**TTC14 (Tetratricopeptide repeat protein 14) in Homo sapiens [Q96N46]**

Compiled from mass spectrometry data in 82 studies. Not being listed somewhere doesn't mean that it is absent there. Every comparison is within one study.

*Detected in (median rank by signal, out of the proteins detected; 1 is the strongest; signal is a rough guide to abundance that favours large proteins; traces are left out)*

DAOY cells: no. 2900 of 7000 (1 study)
lymphoma cell lines: no. 3400 of 9100 (1 study)
A549 cells (Homo sapiens with Influenza A virus): no. 3400 of 8800 (2 studies, 1900 to 4900)
SH-SY5Y cells: no. 3700 of 8700 (3 studies, 2100 to 5500)
Jurkat cells: no. 3400 of 7000 (2 studies, 2600 to 4100)
Merkel cell carcinoma xenograft tumor (Homo sapiens with Mus musculus): no. 4200 of 11000 (1 study)
U2OS cells: no. 3800 of 8000 (3 studies, 3200 to 4200)
skin tumor: no. 3500 of 6500 (1 study)
D283 Med cells: no. 4400 of 9600 (1 study)
Mast97 cells: no. 4200 of 8700 (1 study)
MCF7 cells: no. 4200 of 8600 (1 study)
HepG2 cells: no. 4100 of 7700 (2 studies, 3900 to 4300)
MAST109 cells: no. 4500 of 8700 (1 study)
THP-1 cells: no. 3600 of 5700 (2 studies, 2900 to 4400)
BT-20 cells: no. 4400 of 8100 (1 study)
HEK293 cells: no. 4500 of 8500 (6 studies, 1900 to 5700)
embryoid bodies: no. 4800 of 9500 (1 study)
COR-L24 cells: no. 4700 of 8500 (1 study)
KCNR cells: no. 4800 of 8700 (1 study)
CD34+ hematopoietic stem/progenitor cells: no. 4400 of 7000 (1 study)
blood outgrowth endothelial cells: no. 4800 of 8300 (1 study)
SUM159PT cells: no. 4200 of 6400 (1 study)
induced pluripotent stem cells: no. 5200 of 9600 (1 study)
SW620 cells: no. 4600 of 7200 (1 study)
1321N1 cells: no. 5600 of 11000 (1 study)
HEK293T cells: no. 4700 of 7400 (4 studies, 4300 to 6400)
MIA PaCa-2 cells: no. 5000 of 8600 (1 study)
HUVEC: no. 5000 of 8500 (1 study)
aortic endothelial cells: no. 5100 of 8600 (1 study)
melanoma cells: no. 4800 of 7400 (1 study)
MM.1S cells: no. 5100 of 8300 (1 study)
RC-K8 cells: no. 5000 of 7800 (1 study)
Flp-In 293 cells: no. 5000 of 7700 (1 study)
HAP1 cells: no. 5200 of 8500 (2 studies, 4500 to 6000)
liver endothelial cells: no. 5200 of 8400 (1 study)
cardiac endothelial cells: no. 5200 of 8400 (1 study)
brain endothelial cells: no. 5300 of 8500 (1 study)
HFFF-TERT fibroblasts (Homo sapiens with Human betaherpesvirus 5): no. 5100 of 7800 (1 study)
MCF7 and T47D cells: no. 5000 of 7400 (1 study)
iPSC-derived cardiomyocytes: no. 6100 of 11000 (1 study)
kidney endothelial cells: no. 5400 of 8500 (1 study)
lung endothelial cells: no. 5500 of 8500 (1 study)
HFFF-TERT fibroblasts (Homo sapiens with human cytomegalovirus): no. 5100 of 7300 (1 study)
SEM cells: no. 5400 of 8100 (1 study)
kidney tubular epithelial cells: no. 5800 of 9200 (1 study)
HT-1080 cells: no. 5600 of 8500 (2 studies, 5200 to 6000)
NCI-H929 cells: no. 5600 of 8500 (1 study)
KYSE-270 cells: no. 5500 of 8300 (1 study)
trophectoderm-like cells: no. 5700 of 8600 (1 study)
TT cells: no. 5600 of 8100 (1 study)
Flp-In T-REx 293 cells: no. 5700 of 8300 (1 study)
ARPE-19 cells: no. 5700 of 8300 (1 study)
T-REx-293 cells: no. 5900 of 8900 (1 study)
HCT116 cells: no. 6500 of 11000 (1 study)
Huh7 cells: no. 7000 of 11000 (1 study)
SK-MEL-28 cells: no. 7300 of 11000 (1 study)

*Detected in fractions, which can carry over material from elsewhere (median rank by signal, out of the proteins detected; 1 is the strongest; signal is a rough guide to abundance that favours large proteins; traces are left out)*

T47D cells, mitochondria: no. 240 of 2100 (1 study)
MCF-12F cells, mitochondria: no. 290 of 2100 (1 study)
MDA-MB-231 cells, mitochondria: no. 500 of 2100 (1 study)
Huh7 cells, nucleus: no. 1200 of 4200 (1 study)

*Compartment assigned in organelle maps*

nucleus: NCI-H1568 cells, NCI-H1975 cells, NCI-H727 cells, Flp-In 293 cells, HEK293 cells
nucleus, including speckles: HCC827 cells, MCF7 cells, NCI-H322 cells, U251 cells

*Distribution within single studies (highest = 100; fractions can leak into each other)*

fractions of neural stem cells: nucleus 100, whole 16, cytosol 15
fractions of HEK293T cells: REEP5-positive ER membrane vesicles 100, microsomes 34, whole 33

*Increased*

cPDS vs untreated, in human HEK293T cells: 1.7-fold (n=5)
NCGC-6782 (1 µM, 24 h) vs DMSO, in human HT-1080 cells: 2.5-fold (n=4)
MERS-CoV infection (24 h) vs mock, in human Huh7 hepatoma cells: 1.5-fold (n=3)
day 3 of neuronal differentiation vs undifferentiated iPSCs, in human KOLF2.1J iPSCs differentiated into neurons in culture: 1.5-fold (n=5)
squamous cell carcinoma vs adenocarcinoma, in early-stage non-small cell lung cancer tumours: 1.3-fold (n=32)
co-culture with neural progenitor cells vs spheroids alone, in human MCF-7 breast cancer cells FACS-sorted from 3D spheroids: 1.5-fold (n=4)
100 nM carfilzomib (4 h) vs DMSO, in human OPM2 multiple myeloma cells: 1.6-fold (n=3)
3 nM carfilzomib (16 h) vs DMSO, in human OPM2 multiple myeloma cells: 1.4-fold (n=3)
temozolomide for 6 days vs untreated, in human U251 glioblastoma cells under continuous temozolomide treatment: 1.7-fold (n=5)

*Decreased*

Ngn2-induced neurons (18 days) vs hiPSCs, in human hiPSC-derived Ngn2-induced neurons vs human hiPSCs: 11-fold (n=2)
day 2 vs day 0 of neuronal differentiation, in H9 human embryonic stem cells differentiating into induced neurons by NGN2 induction: 1.3-fold (n=2)
day 6 vs day 0 of neuronal differentiation, in H9 human embryonic stem cells differentiating into induced neurons by NGN2 induction: 1.4-fold (n=2)
day 8 vs day 0 of neuronal differentiation, in H9 human embryonic stem cells differentiating into induced neurons by NGN2 induction: 1.8-fold (n=2)
day 10 vs day 0 of neuronal differentiation, in H9 human embryonic stem cells differentiating into induced neurons by NGN2 induction: 1.5-fold (n=2)
day 12 vs day 0 of neuronal differentiation, in H9 human embryonic stem cells differentiating into induced neurons by NGN2 induction: 1.4-fold (n=2)
iPSC 201B7 vs parental dermal fibroblasts, in human induced pluripotent stem cells 201B7 vs human dermal fibroblasts HDF1388 in culture: 2.4-fold (n=3)
day 21 of neuronal differentiation vs undifferentiated iPSCs, in human KOLF2.1J iPSCs differentiated into neurons in culture: 1.6-fold (n=5)
day 28 of neuronal differentiation vs undifferentiated iPSCs, in human KOLF2.1J iPSCs differentiated into neurons in culture: 1.7-fold (n=5)
tamoxifen-resistant (TAMR) vs parental, both serum-starved and unstimulated, in human MCF7 breast cancer cells: 1.6-fold (n=3)
hypoxia (1% O2, 24 h) vs normoxia (20% O2, 24 h), in primary proximal tubular epithelial cells cultured from human kidney: 1.3-fold (n=3)
10 µM TBBPA vs DMSO (8 days), in in vitro differentiated human SGBS adipocytes: 2.3-fold (n=4)
10 µM TBBPS vs DMSO (8 days), in in vitro differentiated human SGBS adipocytes: 1.8-fold (n=4)
10 µM TCBPS vs DMSO (8 days), in in vitro differentiated human SGBS adipocytes: 1.9-fold (n=4)

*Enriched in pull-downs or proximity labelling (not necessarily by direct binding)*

BirA*-ARGLU1 pull-down vs BirA* alone, both vehicle-treated, in BioID streptavidin pull-downs of BirA*-ARGLU1 from human Flp-In T-REx 293 cells vs streptavidin pull-downs of BirA* control from human Flp-In T-REx 293 cells: quantified only in ARGLU1 vehicle (n=2)
IQGAP3 promoter region 2 DNA pull-down vs control pull-down, in biotinylated DNA pull-downs from nuclear extracts of human glioblastoma stem cells: 6.1-fold (n=2)
organic solvent extraction followed by Ti4+-IMAC capture vs total cell lysate, in human 293T cells: quantified only in Ti4+-IMAC capture (n=3)
NS5 BioID vs negative control, in BioID proximity-labelled proteins from human T-REx HEK293 cells: 7-fold (n=4)

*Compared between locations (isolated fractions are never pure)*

nucleus vs cytosol, resting cells, in Homo sapiens CD4+ T cells: 2.8-fold higher (n=3)
nucleus vs whole cell input, in human neural stem cells: 6-fold higher (n=4)
nucleus vs cytosol, in human neural stem cells: 6.5-fold higher (n=4)

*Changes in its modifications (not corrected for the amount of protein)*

S454 phosphorylation (Q96N46): vvDD-IL2 vaccinia virus infection vs mock, in human PANC-1 pancreatic carcinoma cells: 1.8-fold lower (n=4)
S454 phosphorylation (Q96N46): copanlisib (24 h) vs vehicle control (24 h), in human pancreatic ductal adenocarcinoma cells: 2.3-fold lower (n=3)
S454 phosphorylation (Q96N46): copanlisib plus subasumstat (24 h) vs vehicle control (24 h), in human pancreatic ductal adenocarcinoma cells: 2.4-fold lower (n=3)
S629 phosphorylation (Q96N46): 30 min anti-IgM stimulation vs unstimulated, both with DMSO solvent, in human BL-2 Burkitt lymphoma cells: 2.2-fold higher (n=2)
S629 phosphorylation (Q96N46): vvDD-IL2 vaccinia virus infection vs mock, in human PANC-1 pancreatic carcinoma cells: 1.7-fold higher (n=4)
S629 phosphorylation (Q96N46): DYRK1A(WT)-SFB overexpression vs parental, in human RPE-1 retinal pigment epithelial cells: 1.3-fold lower (n=4)
S629 phosphorylation (Q96N46): kinase-dead DYRK1A(K188R)-SFB vs wild-type DYRK1A-SFB overexpression, in human RPE-1 retinal pigment epithelial cells: 1.4-fold higher (n=4)
S632 phosphorylation (Q96N46): 30 min anti-IgM stimulation vs unstimulated, both with DMSO solvent, in human BL-2 Burkitt lymphoma cells: 2-fold higher (n=2)
T453 and/or S454 phosphorylation (Q96N46): advanced heart failure vs non-failing control, in left ventricle myocardium of adult humans: 3.4-fold higher (n=8)